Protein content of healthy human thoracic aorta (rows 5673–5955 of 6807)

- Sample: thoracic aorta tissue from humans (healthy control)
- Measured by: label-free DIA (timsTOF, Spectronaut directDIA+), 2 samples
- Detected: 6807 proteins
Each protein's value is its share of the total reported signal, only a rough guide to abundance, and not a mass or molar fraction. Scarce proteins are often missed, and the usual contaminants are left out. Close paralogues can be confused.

gene	protein_id	protein	amount (ppm)
PUM3	Q15397	Pumilio homolog 3	3.3
RRS1	Q15050	Ribosome biogenesis regulatory protein homolog	3.3
PTPRB	P23467	Receptor-type tyrosine-protein phosphatase beta	3.3
VARS2	A0A0A0MTG1	Valine--tRNA ligase, mitochondrial	3.3
ZNF638	Q14966	Zinc finger protein 638	3.3
DCAF1	Q9Y4B6	DDB1- and CUL4-associated factor 1	3.3
PRMT2	P55345	Protein arginine N-methyltransferase 2	3.3
TERF2IP	Q9NYB0	Telomeric repeat-binding factor 2-interacting protein 1	3.3
UPP1	Q16831	Uridine phosphorylase 1	3.3
CDH6	P55285	Cadherin-6	3.3
DLC1	Q96QB1	Rho GTPase-activating protein 7	3.3
FEN1	P39748	Flap endonuclease 1	3.3
LRATD2	Q96KN1	Protein LRATD2	3.3
TSC2	A0A2R8Y5F1	TSC complex subunit 2	3.3
HEATR5A	Q86XA9	HEAT repeat-containing protein 5A	3.3
THEM4	Q5T1C6	Acyl-coenzyme A thioesterase THEM4	3.3
ATRX	P46100	Transcriptional regulator ATRX	3.3
C1QTNF8	P60827	Complement C1q tumor necrosis factor-related protein 8	3.2
SNX29	Q8TEQ0	Sorting nexin-29	3.2
EXOSC1	Q9Y3B2	Exosome complex component CSL4	3.2
TMEM176B	Q3YBM2	Transmembrane protein 176B	3.2
C3orf38	Q5JPI3	Uncharacterized protein C3orf38	3.2
CCDC8	Q9H0W5	Coiled-coil domain-containing protein 8	3.2
PLAUR	Q03405	Urokinase plasminogen activator surface receptor	3.2
FBXO30	Q8TB52	F-box only protein 30	3.2
PCDHGA12/PCDHGA9/PCDHGA6/…	O60330	Protocadherin gamma-A12	3.2
PPP1R3D	O95685	Protein phosphatase 1 regulatory subunit 3D	3.2
ZMYM3	Q14202	Zinc finger MYM-type protein 3	3.2
PPP1R3G	B7ZBB8	Protein phosphatase 1 regulatory subunit 3G	3.2
DIP2A	Q14689	Disco-interacting protein 2 homolog A	3.2
AHR	P35869	Aryl hydrocarbon receptor	3.2
RBBP5	Q15291	Retinoblastoma-binding protein 5	3.2
CD8A	P01732	T-cell surface glycoprotein CD8 alpha chain	3.2
MEPCE	Q7L2J0	7SK snRNA methylphosphate capping enzyme	3.2
UBR7	Q8N806	Putative E3 ubiquitin-protein ligase UBR7	3.2
NOP14	P78316	Nucleolar protein 14	3.2
NR2C2AP	Q86WQ0	Nuclear receptor 2C2-associated protein	3.2
CHD1L	Q86WJ1	Chromodomain-helicase-DNA-binding protein 1-like	3.2
RABGAP1L	Q5R372	Rab GTPase-activating protein 1-like	3.2
PKP4	Q99569	Plakophilin-4	3.2
PLEKHA1	Q9HB21	Pleckstrin homology domain-containing family A member 1	3.2
SP3	Q02447	Transcription factor Sp3	3.2
CWC22	Q9HCG8	Pre-mRNA-splicing factor CWC22 homolog	3.2
DNAJC30	Q96LL9	DnaJ homolog subfamily C member 30, mitochondrial	3.2
KLHL9/KLHL13	Q9P2J3	Kelch-like protein 9	3.2
ARSL	P51690	Arylsulfatase L	3.2
GPCPD1	Q9NPB8	Glycerophosphocholine phosphodiesterase GPCPD1	3.2
GLE1	Q53GS7	mRNA export factor GLE1	3.2
GPN3	Q9UHW5	GPN-loop GTPase 3	3.2
AFG2B	Q9BVQ7	ATPase family gene 2 protein homolog B	3.2
LCAT	P04180	Phosphatidylcholine-sterol acyltransferase	3.2
GCSH	P23434	Glycine cleavage system H protein, mitochondrial	3.2
GUCY1A1	Q02108	Guanylate cyclase soluble subunit alpha-1	3.2
FRK	P42685	Tyrosine-protein kinase FRK	3.2
MAP7D3	Q8IWC1	MAP7 domain-containing protein 3	3.2
NIPBL	Q6KC79	Nipped-B-like protein	3.2
PTPRE	P23469	Receptor-type tyrosine-protein phosphatase epsilon	3.2
GPRC5A	Q8NFJ5	Retinoic acid-induced protein 3	3.1
METTL26	Q96S19	Methyltransferase-like 26	3.1
ADGRF5	Q8IZF2	Adhesion G protein-coupled receptor F5	3.1
KIF21B	O75037	Kinesin-like protein KIF21B	3.1
RBP5	P82980	Retinol-binding protein 5	3.1
CDK1	P06493	Cyclin-dependent kinase 1	3.1
ENOSF1	Q7L5Y1	Mitochondrial enolase superfamily member 1	3.1
HMOX1	P09601	Heme oxygenase 1	3.1
PTP4A1	Q93096	Protein tyrosine phosphatase type IVA 1	3.1
CLPP	Q16740	ATP-dependent Clp protease proteolytic subunit, mitochondrial	3.1
MRPL46	Q9H2W6	Large ribosomal subunit protein mL46	3.1
TMEM35A	Q53FP2	Novel acetylcholine receptor chaperone	3.1
MMP8	P22894	Neutrophil collagenase	3.1
FRY	Q5TBA9	Protein furry homolog	3.1
RMND5A	Q9H871	E3 ubiquitin-protein transferase RMND5A	3.1
CRYBG3	Q68DQ2	Very large A-kinase anchor protein	3.1
RAB11FIP1	Q6WKZ4	Rab11 family-interacting protein 1	3.1
CRNKL1	Q9BZJ0	Crooked neck-like protein 1	3.1
FOCAD	Q5VW36	Focadhesin	3.1
FAM169A	Q9Y6X4	Soluble lamin-associated protein of 75 kDa	3.1
TDRD7	Q8NHU6	Tudor domain-containing protein 7	3.1
GRAMD4	Q6IC98	GRAM domain-containing protein 4	3.1
TGFBR1	P36897	TGF-beta receptor type-1	3.1
GFM2	Q969S9	Ribosome-releasing factor 2, mitochondrial	3.1
MED24	O75448	Mediator of RNA polymerase II transcription subunit 24	3.1
GOLGA5	Q8TBA6	Golgin subfamily A member 5	3.1
NFASC	O94856	Neurofascin	3.1
CRIM1	Q9NZV1	Cysteine-rich motor neuron 1 protein	3.1
MAP3K4	Q9Y6R4	Mitogen-activated protein kinase kinase kinase 4	3.1
COA6	Q5JTJ3	Cytochrome c oxidase assembly factor 6 homolog	3.1
BAG1	Q99933	BAG family molecular chaperone regulator 1	3.1
CBFB	Q13951	Core-binding factor subunit beta	3.1
ARL6	Q9H0F7	ADP-ribosylation factor-like protein 6	3.1
ARIH2	O95376	E3 ubiquitin-protein ligase ARIH2	3.1
HACE1	Q8IYU2	E3 ubiquitin-protein ligase HACE1	3.1
NDUFAF7	Q7L592	Protein arginine methyltransferase NDUFAF7, mitochondrial	3.1
HDGFL2	Q7Z4V5	Hepatoma-derived growth factor-related protein 2	3.1
PPP4R3A	Q6IN85	Serine/threonine-protein phosphatase 4 regulatory subunit 3A	3.1
SLC25A42	Q86VD7	Mitochondrial coenzyme A transporter SLC25A42	3.1
COPS7A	Q9UBW8	COP9 signalosome complex subunit 7a	3.1
RWDD1	Q9H446	RWD domain-containing protein 1	3.1
SOWAHC	Q53LP3	Ankyrin repeat domain-containing protein SOWAHC	3.1
ZNF428	Q96B54	Zinc finger protein 428	3.1
MRPL55	Q7Z7F7	Large ribosomal subunit protein mL55	3.1
GJA4	P35212	Gap junction alpha-4 protein	3.1
DIABLO	Q9NR28	Diablo IAP-binding mitochondrial protein	3.1
BCL2L1	Q07817	Bcl-2-like protein 1	3.1
ST3GAL1	Q11201	CMP-N-acetylneuraminate-beta-galactosamide-alpha-2,3-sialyltransferase 1	3.1
SNX30	Q5VWJ9	Sorting nexin-30	3
DMXL1	Q9Y485	DmX-like protein 1	3
URGCP	Q8TCY9	Up-regulator of cell proliferation	3
TSC1	Q92574	Hamartin	3
CEBPB	P17676	CCAAT/enhancer-binding protein beta	3
ZC3H4	Q9UPT8	Zinc finger CCCH domain-containing protein 4	3
ZBTB4	Q9P1Z0	Zinc finger and BTB domain-containing protein 4	3
CLEC3A	O75596	C-type lectin domain family 3 member A	3
TRRAP	Q9Y4A5	Transformation/transcription domain-associated protein	3
FHIP1B	Q8N612	FHF complex subunit HOOK-interacting protein 1B	3
NFAM1	Q8NET5	NFAT activation molecule 1	3
ATP11A	P98196	Phospholipid-transporting ATPase IH	3
PRKAA2	P54646	5'-AMP-activated protein kinase catalytic subunit alpha-2	3
HEATR1	Q9H583	HEAT repeat-containing protein 1	3
PIGH	Q14442	Phosphatidylinositol N-acetylglucosaminyltransferase subunit H	3
NOVA2	Q9UNW9	RNA-binding protein Nova-2	3
DOLK	Q9UPQ8	Dolichol kinase	3
SDSL	Q96GA7	Serine dehydratase-like	3
CEP44	Q9C0F1	Centrosomal protein of 44 kDa	3
STX18	Q9P2W9	Syntaxin-18	3
FRMD6	Q96NE9	FERM domain-containing protein 6	3
CSRP3	P50461	Cysteine and glycine-rich protein 3	3
RASAL2	Q9UJF2	Ras GTPase-activating protein nGAP	3
REG4	Q9BYZ8	Regenerating islet-derived protein 4	3
SFXN2	Q96NB2	Sideroflexin-2	3
FBXO42	Q6P3S6	F-box only protein 42	3
GTF2F1	P35269	General transcription factor IIF subunit 1	3
PLEKHA2	Q9HB19	Pleckstrin homology domain-containing family A member 2	3
POT1	Q9NUX5	Protection of telomeres protein 1	3
EFS	O43281	Embryonal Fyn-associated substrate	3
PHC2	Q8IXK0	Polyhomeotic-like protein 2	3
PGGHG	Q32M88	Protein-glucosylgalactosylhydroxylysine glucosidase	3
HPD	P32754	4-hydroxyphenylpyruvate dioxygenase	3
TCEAL4	Q96EI5	Transcription elongation factor A protein-like 4	3
KDM1A	O60341	Lysine-specific histone demethylase 1A	3
APAF1	O14727	Apoptotic protease-activating factor 1	3
TTC7A	Q9ULT0	Tetratricopeptide repeat protein 7A	3
PISD	Q9UG56	Phosphatidylserine decarboxylase proenzyme, mitochondrial	3
DLG3	Q92796	Disks large homolog 3	3
TRIM65	Q6PJ69	E3 ubiquitin-protein ligase TRIM65	3
DSTYK	Q6XUX3	Dual serine/threonine and tyrosine protein kinase	3
RAB7B	Q96AH8	Ras-related protein Rab-7b	3
NR2C2	P49116	Nuclear receptor subfamily 2 group C member 2	3
HACD4	Q5VWC8	Very-long-chain (3R)-3-hydroxyacyl-CoA dehydratase 4	2.9
TMEM209	Q96SK2	Transmembrane protein 209	2.9
ANAPC10	Q9UM13	Anaphase-promoting complex subunit 10	2.9
AKTIP	Q9H8T0	AKT-interacting protein	2.9
NCOR2	Q9Y618	Nuclear receptor corepressor 2	2.9
MICALL1	Q8N3F8	MICAL-like protein 1	2.9
ALG6	Q9Y672	Dolichyl pyrophosphate Man9GlcNAc2 alpha-1,3-glucosyltransferase	2.9
REL	Q04864	Proto-oncogene c-Rel	2.9
CHUK	O15111	Inhibitor of nuclear factor kappa-B kinase subunit alpha	2.9
IL4I1	Q96RQ9	L-amino-acid oxidase	2.9
ZNF24	P17028	Zinc finger protein 24	2.9
HPSE2	Q8WWQ2	Inactive heparanase-2	2.9
INHBE	P58166	Inhibin beta E chain	2.9
ZSWIM8	A7E2V4	Zinc finger SWIM domain-containing protein 8	2.9
PRR14	Q9BWN1	Proline-rich protein 14	2.9
RASSF3	Q86WH2	Ras association domain-containing protein 3	2.9
SLC35A4	L0R6Q1	SLC35A4 upstream open reading frame protein	2.9
EXOSC10	Q01780	Exosome complex component 10	2.9
TNFAIP8L3	Q5GJ75	Tumor necrosis factor alpha-induced protein 8-like protein 3	2.9
CTF1	Q16619	Cardiotrophin-1	2.9
SNAP91	O60641	Clathrin coat assembly protein AP180	2.9
ARMH3	Q5T2E6	Armadillo-like helical domain-containing protein 3	2.9
TBC1D22A	Q8WUA7	TBC1 domain family member 22A	2.9
PPM1E	Q8WY54	Protein phosphatase 1E	2.9
JUN	P05412	Transcription factor Jun	2.9
PLEKHM2	Q8IWE5	Pleckstrin homology domain-containing family M member 2	2.9
CORO2A	Q92828	Coronin-2A	2.9
SLC8A1	P32418	Sodium/calcium exchanger 1	2.9
ARHGEF15	O94989	Rho guanine nucleotide exchange factor 15	2.9
SREK1	Q8WXA9	Splicing regulatory glutamine/lysine-rich protein 1	2.9
FAM185A	Q8N0U4	Protein FAM185A	2.9
SH3BP4	Q9P0V3	SH3 domain-binding protein 4	2.9
MRPL14	Q6P1L8	Large ribosomal subunit protein uL14m	2.9
MAF1	Q9H063	Repressor of RNA polymerase III transcription MAF1 homolog	2.9
RPUSD3	Q6P087	Mitochondrial mRNA pseudouridine synthase RPUSD3	2.9
ARHGAP4	P98171	Rho GTPase-activating protein 4	2.9
CCL14	Q16627	C-C motif chemokine 14	2.9
GREM2	Q9H772	Gremlin-2	2.9
PDCL3	Q9H2J4	Phosducin-like protein 3	2.9
SLC18B1	Q6NT16	MFS-type transporter SLC18B1	2.8
MAP4K3	Q8IVH8	Mitogen-activated protein kinase kinase kinase kinase 3	2.8
ZNF362	Q5T0B9	Zinc finger protein 362	2.8
MCC	P23508	Colorectal mutant cancer protein	2.8
SNX8	Q9Y5X2	Sorting nexin-8	2.8
CSTF2T	Q9H0L4	Cleavage stimulation factor subunit 2 tau variant	2.8
MOB3A	Q96BX8	MOB kinase activator 3A	2.8
ARHGEF25	Q86VW2	Rho guanine nucleotide exchange factor 25	2.8
TMEM223	A0PJW6	Transmembrane protein 223	2.8
ZEB1	P37275	Zinc finger E-box-binding homeobox 1	2.8
PSME3	P61289	Proteasome activator complex subunit 3	2.8
POLR3A	O14802	DNA-directed RNA polymerase III subunit RPC1	2.8
SCLY	Q96I15	Selenocysteine lyase	2.8
NME6	O75414	Nucleoside diphosphate kinase 6	2.8
GNG2	P59768	Guanine nucleotide-binding protein G(I)/G(S)/G(O) subunit gamma-2	2.8
CTSK	P43235	Cathepsin K	2.8
RCOR3	Q9P2K3	REST corepressor 3	2.8
PLCG2	P16885	1-phosphatidylinositol 4,5-bisphosphate phosphodiesterase gamma-2	2.8
PAPOLA	P51003	Poly(A) polymerase alpha	2.8
HECA	Q9UBI9	Headcase protein homolog	2.8
WDR6	Q9NNW5	tRNA (34-2'-O)-methyltransferase regulator WDR6	2.8
TMEM129	A0AVI4	E3 ubiquitin-protein ligase TM129	2.8
SMYD3	Q9H7B4	Histone-lysine N-methyltransferase SMYD3	2.8
TXNDC15	Q96J42	Thioredoxin domain-containing protein 15	2.8
GPN1	Q9HCN4	GPN-loop GTPase 1	2.8
RASSF2	P50749	Ras association domain-containing protein 2	2.8
GTF3C1	Q12789	General transcription factor 3C polypeptide 1	2.8
FCF1	Q9Y324	rRNA-processing protein FCF1 homolog	2.8
ABCB10	Q9NRK6	ATP-binding cassette sub-family B member 10, mitochondrial	2.8
HPF1	Q9NWY4	Histone PARylation factor 1	2.8
GLT8D1	Q68CQ7	Glycosyltransferase 8 domain-containing protein 1	2.8
KRR1	Q13601	KRR1 small subunit processome component homolog	2.8
KLHL26	Q53HC5	Kelch-like protein 26	2.8
SEMA3F	Q13275	Semaphorin-3F	2.8
KIF3A	Q9Y496	Kinesin-like protein KIF3A	2.8
GAN	Q9H2C0	Gigaxonin	2.8
CLP1	Q92989	Polyribonucleotide 5'-hydroxyl-kinase Clp1	2.8
COPE	O14579	Coatomer subunit epsilon	2.7
EMG1	Q92979	Ribosomal RNA small subunit methyltransferase NEP1	2.7
MRPL33	O75394	Large ribosomal subunit protein bL33m	2.7
DOCK8	Q8NF50	Dedicator of cytokinesis protein 8	2.7
NF2	P35240	Merlin	2.7
UBQLN2	Q9UHD9	Ubiquilin-2	2.7
DEPTOR	Q8TB45	DEP domain-containing mTOR-interacting protein	2.7
PHLDB2	Q86SQ0	Pleckstrin homology-like domain family B member 2	2.7
MRPS9	P82933	Small ribosomal subunit protein uS9m	2.7
ZMAT2	Q96NC0	Zinc finger matrin-type protein 2	2.7
SH3BGRL2	Q9UJC5	SH3 domain-binding glutamic acid-rich-like protein 2	2.7
F5	P12259	Coagulation factor V	2.7
SLC4A4	Q9Y6R1	Electrogenic sodium bicarbonate cotransporter 1	2.7
TRAF7	Q6Q0C0	E3 ubiquitin-protein ligase TRAF7	2.7
TCN1	P20061	Transcobalamin-1	2.7
ANKLE2	Q86XL3	Ankyrin repeat and LEM domain-containing protein 2	2.7
DDX3Y	O15523	ATP-dependent RNA helicase DDX3Y	2.7
HEATR6	Q6AI08	HEAT repeat-containing protein 6	2.7
TNFAIP8	O95379	Tumor necrosis factor alpha-induced protein 8	2.7
FSTL3	O95633	Follistatin-related protein 3	2.7
EXOC3L2	Q2M3D2	Exocyst complex component 3-like protein 2	2.7
GOLGA2	Q08379	Golgin subfamily A member 2	2.7
RBM15	Q96T37	RNA-binding protein 15	2.7
CCL21	O00585	C-C motif chemokine 21	2.7
FCAR	P24071	Immunoglobulin alpha Fc receptor	2.7
AMACR	Q9UHK6	Alpha-methylacyl-CoA racemase	2.7
SLC27A6	Q9Y2P4	Long-chain fatty acid transport protein 6	2.7
THEMIS2	Q5TEJ8	Protein THEMIS2	2.7
PCDH10	Q9P2E7	Protocadherin-10	2.7
TPD52	P55327	Tumor protein D52	2.7
ILRUN	Q9H6K1	Protein ILRUN	2.7
TMEM9B	Q9NQ34	Transmembrane protein 9B	2.7
DYNLT1	P63172	Dynein light chain Tctex-type 1	2.7
CD200R1	Q8TD46	Cell surface glycoprotein CD200 receptor 1	2.7
ADH6	P28332	Alcohol dehydrogenase 6	2.7
YEATS4	O95619	YEATS domain-containing protein 4	2.7
CPSF4	O95639	Cleavage and polyadenylation specificity factor subunit 4	2.7
LRSAM1	Q6UWE0	E3 ubiquitin-protein ligase LRSAM1	2.7
COMMD1	Q8N668	COMM domain-containing protein 1	2.7
FBXL18	Q96ME1	F-box/LRR-repeat protein 18	2.7
WDR19	Q8NEZ3	WD repeat-containing protein 19	2.7
CEMIP2	Q9UHN6	Cell surface hyaluronidase CEMIP2	2.7
MLLT1	Q03111	Protein ENL	2.7
SMNDC1	O75940	Survival of motor neuron-related-splicing factor 30	2.7
AGPAT4	Q9NRZ5	1-acyl-sn-glycerol-3-phosphate acyltransferase delta	2.7
VAMP4	O75379	Vesicle-associated membrane protein 4	2.7
ACTR6	Q9GZN1	Actin-related protein 6	2.7
ZFY/ZFX	P08048	Zinc finger Y-chromosomal protein	2.7
ARHGAP45	Q92619	Rho GTPase-activating protein 45	2.6
AKAP5	P24588	A-kinase anchor protein 5	2.6
MTPAP	Q9NVV4	Poly(A) RNA polymerase, mitochondrial	2.6
SELL	P14151	L-selectin	2.6
CPT1B	Q92523	Carnitine O-palmitoyltransferase 1, muscle isoform	2.6
POLR1A	O95602	DNA-directed RNA polymerase I subunit RPA1	2.6
RSRC2	Q7L4I2	Arginine/serine-rich coiled-coil protein 2	2.6
YPEL5	P62699	Protein yippee-like 5	2.6
SAP130	Q9H0E3	Histone deacetylase complex subunit SAP130	2.6
PAK1IP1	Q9NWT1	p21-activated protein kinase-interacting protein 1	2.6
IFNAR2-IL10RB	H0Y3Z8	IFNAR2-IL10RB readthrough	2.6